Toxoplasma gondii TGGT1_293000, 3'5'-cyclic nucleotide phosphodiesterase domain-containing protein

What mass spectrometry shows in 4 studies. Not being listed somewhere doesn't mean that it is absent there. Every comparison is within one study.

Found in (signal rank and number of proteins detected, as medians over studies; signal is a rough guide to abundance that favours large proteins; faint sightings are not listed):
tachyzoites  #1000 of 4400 (3 studies, 970 to 1400)
cultured cells  #1300 of 2600 (1 study)

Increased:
iron depletion (deferoxamine) vs control, in Toxoplasma gondii GT1 tachyzoites purified from infected human foreskin fibroblast cultures: 1.5x (n=3)